Mus musculus Rce1 – CAAX prenyl protease 2 [P57791]

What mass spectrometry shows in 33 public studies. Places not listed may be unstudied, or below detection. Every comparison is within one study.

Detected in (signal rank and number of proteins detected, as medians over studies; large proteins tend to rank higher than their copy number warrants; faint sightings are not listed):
  IMG microglial cells [no. 3600 of 8100 (1 study)]
  pancreas [no. 3600 of 7400 (2 studies, 2100 to 5100)]
  embryonic stem cells [no. 3300 of 6200 (2 studies, 2400 to 4300)]
  BV-2 cells [no. 3900 of 8100 (1 study)]
  intestinal epithelial cells [no. 3700 of 7300 (1 study)]
  embryonic fibroblasts [no. 4100 of 7700 (4 studies, 3500 to 5400)]
  spinal cord stem cell cultures [no. 4200 of 7700 (1 study)]
  MH22a cells [no. 3900 of 6300 (1 study)]
  retina [no. 4100 of 6700 (2 studies, 4100 to 4200)]
  brain endothelial cells [no. 4300 of 7200 (1 study)]
  γδT17 cells [no. 4200 of 6100 (1 study)]
  C2C12 cells [no. 4600 of 7200 (1 study)]
  bone marrow-derived macrophages [no. 4700 of 7100 (2 studies, 4300 to 5000)]
  embryo head [no. 4800 of 7400 (1 study)]
  hematopoietic progenitor cells [no. 4500 of 6600 (1 study)]
  spleen [no. 5200 of 8300 (3 studies, 2700 to 5300)]
  CD4+ T cells [no. 4800 of 7100 (1 study)]
  colon [no. 5900 of 9400 (2 studies, 5800 to 6000)]

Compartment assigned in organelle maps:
  endoplasmic reticulum and golgi apparatus [E14TG2a cells]

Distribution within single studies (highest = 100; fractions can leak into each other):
  fractions of 4T1 cells: 2800 g pellet 100, motile vesicles 92, blebbisomes 70, large extracellular vesicles 39, down to small extracellular vesicles 7

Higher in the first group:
  CD3/CD28 activation for 24 h vs non-stimulated, empty vector, in primary CD4+ T cells from mice transduced with an empty vector: 1.5-fold (n=4)
  hepatocyte-specific Atg7 knockout vs control, in cytoplasmic fraction of livers from 3-month-old C57BL/6 mice: 3.1-fold
  hepatocyte Atg7 knockout with p62 S351A vs control, in cytoplasmic fraction of livers from 3-month-old C57BL/6 mice: 2.2-fold
  hepatocyte Atg7 knockout with p62 T352A vs control, in cytoplasmic fraction of livers from 3-month-old C57BL/6 mice: 2.4-fold
  zygotene vs leptotene spermatocytes, in sorted male germ cells from mouse testis: 2.2-fold (n=3)
  early diplotene vs late pachytene spermatocytes, in sorted male germ cells from mouse testis: 1.7-fold (n=3)

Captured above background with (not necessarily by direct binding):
  10 µM sterculic acid vs vehicle, both after 100 ng/mL LPS for 24 h, in streptavidin pull-downs of biotin-tetrazine clicked proteins from mouse DC2.4 dendritic cells: quantified only in sterculic acid + LPS (n=3)

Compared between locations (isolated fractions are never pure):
  MoVes vs small EVs, in extracellular vesicles from mouse 4T1 breast cancer cells: 16-fold higher (n=3)
  MoVes vs large EVs, in extracellular vesicles from mouse 4T1 breast cancer cells: 2-fold higher (n=3)